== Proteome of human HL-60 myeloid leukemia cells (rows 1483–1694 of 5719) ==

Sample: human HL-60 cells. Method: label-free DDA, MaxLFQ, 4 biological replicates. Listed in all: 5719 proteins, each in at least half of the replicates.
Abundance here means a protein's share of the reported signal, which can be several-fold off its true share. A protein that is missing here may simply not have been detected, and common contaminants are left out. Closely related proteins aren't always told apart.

- SGTA — 110 ppm
- YARS2 — 110 ppm
- RPL35 — 110 ppm
- ATAD2 — 110 ppm
- PELP1 — 110 ppm
- TMED3 — 110 ppm
- GNL2 — 110 ppm
- RFC1 — 110 ppm
- COASY — 110 ppm
- NCSTN — 110 ppm
- PFDN6 — 110 ppm
- ACOX1 — 110 ppm
- DNAAF5 — 110 ppm
- XAB2 — 110 ppm
- SF1 — 110 ppm
- RPL36AL — 110 ppm
- TBL2 — 110 ppm
- SEC11A — 110 ppm
- CSNK2A2 — 110 ppm
- AASDHPPT — 110 ppm
- ADRM1 — 110 ppm
- SEC24C — 110 ppm
- HGH1 — 110 ppm
- ILKAP — 110 ppm
- CLASP2 — 100 ppm
- PTPN11 — 100 ppm
- FECH — 100 ppm
- DNAJC19 — 100 ppm
- CLPB — 100 ppm
- RAB3GAP2 — 100 ppm
- CLIC4 — 100 ppm
- ASS1 — 100 ppm
- ACSL1 — 100 ppm
- MRPL50 — 100 ppm
- GPD2 — 100 ppm
- MRPL45 — 100 ppm
- CBX5 — 100 ppm
- CDK6 — 100 ppm
- DDX27 — 100 ppm
- GPD1L — 100 ppm
- SLC29A1 — 100 ppm
- POLD2 — 100 ppm
- SQSTM1 — 100 ppm
- NUP153 — 100 ppm
- CARS1 — 100 ppm
- ZMYM3 — 100 ppm
- FKBP8 — 100 ppm
- PSMB3 — 100 ppm
- BST2 — 100 ppm
- BYSL — 100 ppm
- IDH3G — 100 ppm
- MAD1L1 — 100 ppm
- RAE1 — 100 ppm
- PAPSS1 — 100 ppm
- LARS2 — 100 ppm
- MRPS18A — 100 ppm
- KPNA1 — 100 ppm
- AKAP17A — 100 ppm
- NIFK — 100 ppm
- GTSF1 — 100 ppm
- STIM1 — 100 ppm
- SH3BP1 — 100 ppm
- OSTC — 100 ppm
- TRNT1 — 100 ppm
- DPYSL2 — 100 ppm
- UNC45A — 100 ppm
- THOC1 — 100 ppm
- RRS1 — 100 ppm
- CLINT1 — 100 ppm
- NPC2 — 100 ppm
- BAZ1A — 100 ppm
- PSIP1 — 100 ppm
- RPL37A — 100 ppm
- MFSD10 — 100 ppm
- PREB — 100 ppm
- PDCD10 — 99 ppm
- TEX10 — 99 ppm
- GLG1 — 99 ppm
- ERAP2 — 99 ppm
- RAC1 — 99 ppm
- COPS2 — 99 ppm
- NAA50 — 99 ppm
- RAB1B — 99 ppm
- EWSR1 — 98 ppm
- ADAM10 — 98 ppm
- PRCP — 98 ppm
- RPL38 — 98 ppm
- LIMS1 — 98 ppm
- TRIP13 — 98 ppm
- DDX50 — 98 ppm
- ICAM3 — 98 ppm
- SRPK1 — 98 ppm
- S100A4 — 98 ppm
- GOT1 — 98 ppm
- PLPBP — 98 ppm
- WAPL — 97 ppm
- COX6B1 — 97 ppm
- GORASP2 — 97 ppm
- GLRX5 — 97 ppm
- ALDOC — 97 ppm
- NCAPG — 97 ppm
- FAHD2A — 97 ppm
- SIN3A — 97 ppm
- PUS7 — 96 ppm
- LRBA — 96 ppm
- CHD1L — 96 ppm
- PFDN5 — 96 ppm
- PSMD4 — 96 ppm
- PBRM1 — 96 ppm
- HDAC2 — 96 ppm
- SDF4 — 96 ppm
- ACAT2 — 96 ppm
- TMED4 — 96 ppm
- CAPG — 96 ppm
- MCFD2 — 96 ppm
- RPL7L1 — 95 ppm
- SUMO1 — 95 ppm
- TXLNA — 95 ppm
- PITPNB — 95 ppm
- FAH — 95 ppm
- LAS1L — 95 ppm
- DDX20 — 95 ppm
- VPS26A — 94 ppm
- CUL4A — 94 ppm
- POP1 — 94 ppm
- TBCD — 94 ppm
- CHMP4B — 94 ppm
- TAPBP — 94 ppm
- ATP6V0A2 — 94 ppm
- TBCA — 94 ppm
- GEMIN4 — 94 ppm
- MRPL47 — 94 ppm
- LTA4H — 93 ppm
- MRPL49 — 93 ppm
- POFUT1 — 93 ppm
- AK3 — 93 ppm
- NDUFA7 — 93 ppm
- MRPS35 — 93 ppm
- GNAI3 — 93 ppm
- THEM6 — 93 ppm
- SLC27A2 — 93 ppm
- OSBP — 93 ppm
- LEMD2 — 93 ppm
- HSDL2 — 92 ppm
- NHP2 — 92 ppm
- XPO4 — 92 ppm
- SPG7 — 92 ppm
- GET3 — 92 ppm
- NOP14 — 92 ppm
- CYCS — 92 ppm
- CHERP — 92 ppm
- VPS25 — 92 ppm
- SF3B6 — 92 ppm
- UBR5 — 92 ppm
- OSBPL8 — 92 ppm
- TUBA1A — 92 ppm
- ABCD3 — 92 ppm
- COPG2 — 92 ppm
- PTGES2 — 92 ppm
- SRSF10 — 91 ppm
- ADGRE5 — 91 ppm
- CPSF7 — 91 ppm
- INTS3 — 91 ppm
- GMEB2 — 91 ppm
- MAP2K3 — 91 ppm
- NUP43 — 91 ppm
- AP2B1 — 91 ppm
- EIF2B3 — 90 ppm
- TARS2 — 90 ppm
- TAOK3 — 90 ppm
- MRPS16 — 90 ppm
- PDAP1 — 90 ppm
- EXOC5 — 90 ppm
- ATL2 — 90 ppm
- RAB5B — 90 ppm
- BMS1 — 90 ppm
- UROD — 90 ppm
- PDXDC1 — 90 ppm
- PTDSS1 — 89 ppm
- WDR82 — 89 ppm
- DHCR7 — 89 ppm
- SEC16A — 89 ppm
- CAB39 — 89 ppm
- HIBADH — 89 ppm
- ZNF638 — 89 ppm
- RAB21 — 89 ppm
- KIF2C — 89 ppm
- NIP7 — 89 ppm
- NDUFS8 — 89 ppm
- FAM98B — 89 ppm
- TAP2 — 89 ppm
- PDXK — 88 ppm
- NDUFB9 — 88 ppm
- PSMD9 — 88 ppm
- DOK3 — 88 ppm
- CWC22 — 88 ppm
- TOMM34 — 88 ppm
- BCAS2 — 88 ppm
- MGST2 — 88 ppm
- PARVG — 88 ppm
- LANCL1 — 87 ppm
- GNPAT — 87 ppm
- SLC25A24 — 87 ppm
- SMARCE1 — 87 ppm
- RBM3 — 87 ppm
- ZNF326 — 87 ppm
- PXK — 87 ppm
- PSMD10 — 87 ppm
- RNF114 — 87 ppm
- GUSB — 87 ppm
- SLC25A13 — 87 ppm
- TTC1 — 87 ppm